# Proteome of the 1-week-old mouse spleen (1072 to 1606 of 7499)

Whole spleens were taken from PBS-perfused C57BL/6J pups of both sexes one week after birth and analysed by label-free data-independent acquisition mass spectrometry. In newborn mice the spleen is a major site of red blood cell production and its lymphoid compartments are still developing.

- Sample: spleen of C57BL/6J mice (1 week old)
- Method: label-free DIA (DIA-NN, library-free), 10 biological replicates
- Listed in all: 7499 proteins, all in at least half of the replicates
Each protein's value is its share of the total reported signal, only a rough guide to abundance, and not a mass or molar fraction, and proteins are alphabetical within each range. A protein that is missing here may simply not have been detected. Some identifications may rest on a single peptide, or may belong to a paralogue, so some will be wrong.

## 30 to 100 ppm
Gene name,Protein id
Aass,Q99K67
Abcb10,Q9JI39
Acadm,P45952
Acads,Q07417
Acadvl,P50544
Aco1,P28271
Acot2,Q9QYR9
Acp5,Q05117
Acsl1,P41216
Acsm1,Q91VA0
Acss1,Q99NB1
Acyp1,P56376
Adam10,O35598
Adsl,P54822
Afg2a,Q3UMC0
Aifm1,Q9Z0X1
Aimp2,Q8R010
Ak3,Q9WTP7
Ampd3,O08739
Anxa11,P97384
Anxa3,O35639
Anxa7,Q07076
Ap1m1,P35585
Apip,Q9WVQ5
Apoe,P08226
Arcn1,Q5XJY5
Arf4,P61750
Arf6,P62331
Arhgef1,Q61210
Arhgef28,P97433
Arl6ip1,Q9JKW0
Arl6ip5,Q8R5J9
Arpc1a,Q9R0Q6
Arpp19,P56212
Atl3,Q91YH5
Atp5mj,P56379
Atp6ap1,Q9R1Q9
Atp6v0d1,P51863
Atp6v1e1,P50518
Atxn2l,Q7TQH0
Bag6,Q9Z1R2
Bax,Q07813
Baz1b,Q9Z277
Bcap31,Q61335
Bcat2,O35855
Bcl7c,O08664
Bgn,P28653
Bin2,D3Z6Q9
Bola2,Q8BGS2
Btf3l4,Q9CQH7
Cab39,Q06138
Capg,P24452
Capn1,O35350
Cars1,Q9ER72
Cavin2,Q63918
Cbx1,P83917
Ccar1,Q8CH18
Cct6b,Q61390
Cd47,Q61735
Cd82,P40237
Cdc5l,Q6A068
Cdv3,Q4VAA2
Cela3b,Q9CQ52
Celf2,Q9Z0H4
Cfdp1,O88271
Chchd3,Q9CRB9
Chmp1a,Q921W0
Chmp1b2,Q9CQD4
Chmp2a,Q9DB34
Ckap4,Q8BMK4
Cks2,P56390
Clca3a1,Q9QX15
Clint1,Q99KN9
Clptm1,Q8VBZ3
Cnpy2,Q9QXT0
Col4a2,P08122
Col4a4,Q9QZR9
Col6a3,E9PWQ3
Copb1,Q9JIF7
Cope,O89079
Copg1,Q9QZE5
Cops2,P61202
Cops3,O88543
Cops4,O88544
Cops6,O88545
Copz1,P61924
Coro7,Q9D2V7
Cox7c,P17665
Cpne1,Q8C166
Cpne3,Q8BT60
Cpsf1,Q9EPU4
Cpt1a,P97742
Crlf3,Q9Z2L7
Csde1,Q91W50
Csk,P41241
Csnk2a1,Q60737
Csrp2,P97314
Cstb,Q62426
Ctbp1,O88712
Ctnna1,P26231
Ctsa,P16675
Ctsc,P97821
Ctss,O70370
Cttn,Q60598
Cubn,Q9JLB4
Cuta,Q9CQ89
Cyb5b,Q9CQX2
Cyfip1,Q7TMB8
Dad1,P61804
Dcps,Q9DAR7
Dcun1d1,Q9QZ73
Ddi2,A2ADY9
Ddt,O35215
Ddx23,D3Z0M9
Ddx46,Q569Z5
Decr1,Q9CQ62
Denr,Q9CQJ6
Dhrs1,Q99L04
Dhrs11,Q3U0B3
Dhrs4,Q99LB2
Dmtn,Q9WV69
Dnaja1,P63037
Dnajb4,Q9D832
Dnajc7,Q9QYI3
Dnajc9,Q91WN1
Dnm1l,Q8K1M6
Dnm3,Q8BZ98
Dnpep,Q9Z2W0
Dpm1,O70152
Dpy30,Q99LT0
Dpysl3,Q62188
Dtymk,P97930
Dync1i2,O88487
Dync1li1,Q8R1Q8
Dynll2,Q9D0M5
Dynlrb1,P62627
Ear1,P97426
Ear2,P97425
Ech1,O35459
Edf1,Q9JMG1
Efhd2,Q9D8Y0
Ehd4,Q9EQP2
Eif4g2,Q62448
Eif5b,Q05D44
Eln,P54320
Eloc,P83940
Emd,O08579
Eny2,Q9JIX0
Epb41,P48193
Epb41l2,O70318
Ephb6,O08644
Eps15,P42567
Epx,P49290
Erbin,Q80TH2
Erp44,Q9D1Q6
Espl1,P60330
Esyt1,Q3U7R1
Ethe1,Q9DCM0
Farsa,Q8C0C7
Fasn,P19096
Fbn1,Q61554
Fbxo40,P62932
Fga,E9PV24
Fgb,Q8K0E8
Fis1,Q9CQ92
Fn3krp,Q8K274
Fryl,F8VQ05
Fscn1,Q61553
Fubp3,Q3TIX6
Fv4,P11370
Fyttd1,Q91Z49
Galk1,Q9R0N0
Gatd3,Q9D172
Gatm,Q9D964
Gfus,P23591
Gid8,Q9D7M1
Gimap4,Q99JY3
Glg1,Q61543
Gls,D3Z7P3
Glul,P15105
Gmfb,Q9CQI3
Gmpr,Q9DCZ1
Gnai3,Q9DC51
Gnas,Q6R0H7
Gng12,Q9DAS9
Gnpda1,O88958
Gosr1,O88630
Got1,P05201
Gpd1l,Q3ULJ0
Gps1,Q99LD4
Grb2,Q60631
Grhpr,Q91Z53
Grn,P28798
Grpel1,Q99LP6
Gtpbp1,O08582
H2-Ab1,P01921
Hadh,Q61425
Hbb-y,P02104
Hcls1,P49710
Hexb,P20060
Hic2,Q9JLZ6
Hm13,Q9D8V0
Hmga1,P17095
Hmgcl,P38060
Hmgn5,Q9JL35
Hsd17b12,O70503
Hsd17b4,P51660
Hspb1,P14602
Hspbp1,Q99P31
Hspg2,Q05793
Hsph1,Q61699
Hyou1,Q9JKR6
Iars2,Q8BIJ6
Ide,Q9JHR7
Idh3b,Q91VA7
Ifi47,Q61635
Ighg2c,F6TQW2
Ilf2,Q9CXY6
Ilf3,Q9Z1X4
Ipo7,Q9EPL8
Isg20,Q9JL16
Isoc1,Q91V64
Itga1,Q3V3R4
Itga2b,Q9QUM0
Itgb2,P11835
Kctd12,Q6WVG3
Kdm3b,Q6ZPY7
Kpna3,O35344
Kpna4,O35343
Kras,P32883
Krt10,P02535
Larp1,Q6ZQ58
Larp7,Q05CL8
Lgmn,O89017
Llgl1,Q80Y17
Lmnb2,P21619
Lonp1,Q8CGK3
Lrpprc,Q6PB66
Lrrc47,Q505F5
Lrrk2,Q5S006
Lsm14a,Q8K2F8
Lsm7,Q9CQQ8
Lsm8,Q6ZWM4
Ltbp4,Q8K4G1
Luc7l3,Q5SUF2
Ly6c2,P0CW03
Lypla2,Q9WTL7
Macf1,Q9QXZ0
Mad2l1,Q9Z1B5
Man2b1,O09159
Manf,Q9CXI5
Map2k1,P31938
Map4,P27546
Map6,Q7TSJ2
Mapk14,P47811
Marcksl1,P28667
Mars1,Q68FL6
Mbd1,Q9Z2E2
Mcts1,Q9DB27
Mdp1,Q9D967
Me2,Q99KE1
Mesd,Q9ERE7
Mgst3,Q9CPU4
Mlec,Q6ZQI3
Mob1b/Mob1a,Q8BPB0
Mogs,Q80UM7
Mpst,Q99J99
Mri1,Q9CQT1
Mrpl11,Q9CQF0
Mrpl12,Q9DB15
Msh2,P43247
Msh6,P54276
Mtap,Q9CQ65
Mtrex,Q9CZU3
Myh14,Q6URW6
Naa15,Q80UM3
Naga,Q9QWR8
Naxe,Q8K4Z3
Ncapg,E9PWG6
Ndufa10,Q99LC3
Ndufa13,Q9ERS2
Ndufa2,Q9CQ75
Ndufa7,Q9Z1P6
Ndufa8,Q9DCJ5
Ndufa9,Q9DC69
Ndufb10,Q9DCS9
Ndufb11,O09111
Ndufb3,Q9CQZ6
Ndufb5,Q9CQH3
Ndufb7,Q9CR61
Ndufb8,Q9D6J5
Ndufb9,Q9CQJ8
Ndufs2,Q91WD5
Ndufs3,Q9DCT2
Ndufs5,Q99LY9
Ndufs7,Q9DC70
Ndufs8,Q8K3J1
Ndufv1,Q91YT0
Ndufv2,Q9D6J6
Ndufv3,Q8BK30
Nebl,Q0II04
Nherf1,P70441
Nol12,Q8BG17
Nox3,Q672J9
Npm3,Q9CPP0
Nptn,P97300
Nrdc,Q8BHG1
Nt5c,Q9JM14
Nt5c2,Q3V1L4
Nt5c3a,Q9D020
Nucb1,Q02819
Nudcd2,Q9CQ48
Nudt3,Q9JI46
Nudt5,Q9JKX6
Nup155,Q99P88
Nup210,Q9QY81
Nup50,Q9JIH2
Nup93,Q8BJ71
Nup98,Q6PFD9
Nxf1,Q99JX7
Ogfr,Q99PG2
Oxct1,Q9D0K2
Oxsr1,Q6P9R2
Pak2,Q8CIN4
Pbdc1,Q9D0B6
Pcmt1,P23506
Pcnp,Q6P8I4
Pdap1,Q3UHX2
Pdcd10,Q8VE70
Pdcd4,Q61823
Pdcd5,P56812
Pdcd6,P12815
Pdcd6ip,Q9WU78
Pdlim5,Q8CI51
Pds5b,Q4VA53
Pfdn1,Q9CWM4
Pfdn5,Q9WU28
Pfdn6,Q03958
Pfkl,P12382
Pfkm,P47857
Pfkp,Q9WUA3
Pglyrp1,O88593
Pgm2,Q7TSV4
Pgrmc1,O55022
Phf5a,P83870
Pin1,Q9QUR7
Pin4,Q9CWW6
Pitpna,P53810
Pitrm1,Q8K411
Pla2r1,Q62028
Pld4,Q8BG07
Plec,Q9QXS1
Plek,Q9JHK5
Plin3,Q9DBG5
Pml,Q60953
Pmm2,Q9Z2M7
Pmp2,P24526
Pmpcb,Q9CXT8
Pnn,O35691
Ppat,Q8CIH9
Ppih,Q9D868
Ppl,Q9R269
Ppp1cb,P62141
Ppp1cc,P63087
Ppp1r7,Q3UM45
Ppp2r1b,Q7TNP2
Ppp3ca,P63328
Ppp6c,Q9CQR6
Ppp6r3,Q922D4
Pqbp1,Q91VJ5
Prcp,Q7TMR0
Prkacb,P68181
Prkar1a,Q9DBC7
Prpf3,Q922U1
Prpf31,Q8CCF0
Prpf40a,Q9R1C7
Prpf6,Q91YR7
Psmb8,P28063
Psmd5,Q8BJY1
Pspc1,Q8R326
Ptgr1,Q91YR9
Puf60,Q3UEB3
Pus7,Q91VU7
Pycard,Q9EPB4
Pycr3,Q9DCC4
Pygb,Q8CI94
Qdpr,Q8BVI4
Qki,Q9QYS9
QNG1,G3X8U3
Rab18,P35293
Rab1b,Q9D1G1
Rab2a,P53994
Rab5c,P35278
Rab8b,P61028
Rad21,Q61550
Rad23a,P54726
Ralb,Q9JIW9
Ranbp2,Q9ERU9
Ranbp3,Q9CT10
Rap1a,P62835
Raver1,Q9CW46
Rbm12,Q8R4X3
Rbm25,B2RY56
Rbm38,Q62176
Rcn3,Q8BH97
Rer1,Q9CQU3
Rexo2,Q9D8S4
Rfc2,Q9WUK4
Rfc4,Q99J62
Rfc5,Q9D0F6
Rhag,Q9QUT0
Rnaseh2c,Q9CQ18
Rnf213,E9Q555
Rpl22l1,Q9D7S7
Rprd1b,Q9CSU0
Rps27l,Q6ZWY3
Rps6ka3,P18654
Rrbp1,Q99PL5
Rsl1d1,Q8BVY0
Rtn1,Q8K0T0
Rtn4,Q99P72
RTRAF,Q9CQE8
S100a13,P97352
Samm50,Q8BGH2
Sbds,P70122
Sdcbp,O08992
Sec13,Q9D1M0
Sec14l2,Q99J08
Sec22b,O08547
Sec31a,Q3UPL0
Sec61a1,P61620
Sec62,Q8BU14
Sephs1,Q8BH69
Septin8,Q8CHH9
Serpinb12,Q9D7P9
Sf3b6,P59708
Sftpb,P50405
Sgta,Q8BJU0
Sh3gl1,Q62419
Skic8,Q9ERF3
Slc25a11,Q9CR62
Slc25a12,Q8BH59
Slc29a1,Q9JIM1
Slc43a1,Q8BSM7
Slc44a3,Q921V7
Slc4a4,O88343
Slk,O54988
Smarca4,Q3TKT4
Smarcc1,P97496
Smarcc2,Q6PDG5
Smarce1,O54941
Smu1,Q3UKJ7
Snap23,O09044
Snrpb2,Q9CQI7
Snrpc,Q62241
Snw1,Q9CSN1
Sod2,P09671
Son,Q9QX47
Sord,Q64442
Spcs2,Q9CYN2
Spcs3,Q6ZWQ7
Spn,P15702
Spr,Q64105
Sptan1,P16546
Sptbn1,Q62261
Srp54,P14576
Srp72,F8VQC1
Srp9,P49962
Srrm1,Q52KI8
Srsf11,E9Q6E5
Srsf9,Q9D0B0
Ssbp1,Q9CYR0
Stat1,P42225
Stat5b,P42232
Stfa3,P35173
Stk4,Q9JI11
Stoml2,Q99JB2
Sucla2,Q9Z2I9
Suclg2,Q9Z2I8
Supt5h,O55201
Tcerg1,Q8CGF7
Tecr,Q9CY27
Tfg,Q9Z1A1
Thada,A8C756
Thop1,Q8C1A5
Tial1,P70318
Timm50,Q9D880
Tm9sf3,Q9ET30
Tmed2,Q9R0Q3
Tmem109,Q3UBX0
Tmod3,Q9JHJ0
Tmprss7,Q8BIK6
Tnpo1,Q8BFY9
Tnxb,A0A5F8MPH8
Tomm70,Q9CZW5
Tpp1,O89023
Tpp2,Q64514
Tpr,F6ZDS4
Tra2a,Q6PFR5
Trmt112,Q9DCG9
Try10,Q792Z1
Txlna,Q6PAM1
Txndc12,Q9CQU0
Txndc5,Q91W90
Txnrd1,Q9JMH6
Tyms,P07607
Uaca,Q8CGB3
Ubap2l,Q80X50
Ube2d2b,Q6ZWY6
Ube3a,O08759
Ublcp1,Q8BGR9
Ubqln1,Q8R317
Uchl3,Q9JKB1
Ufd1,P70362
Ufm1,P61961
Uggt1,Q6P5E4
Usp15,Q8R5H1
Usp4,P35123
Vamp3,P63024
Vamp8,O70404
Vbp1,P61759
Vcam1,P29533
Vmn1r227,A0A3B2W3R4
Vps26a,P40336
Vps29,Q9QZ88
Vps4b,P46467
Vta1,Q9CR26
Vwa5a,Q99KC8
Wars1,P32921
Wbp2,P97765
Wdr77,Q99J09
Xpnpep1,Q6P1B1
Xrn2,Q9DBR1
Zcchc8,Q9CYA6
Znf706,Q9D115